PC O-17:0_17:1

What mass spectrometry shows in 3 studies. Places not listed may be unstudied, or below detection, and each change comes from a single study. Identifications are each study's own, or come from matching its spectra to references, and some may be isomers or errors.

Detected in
• tongue (Homo sapiens); 1 study
• cultured cells (Mycoplasma mycoides); 1 study
• optic tectum (Xenopus laevis); 1 study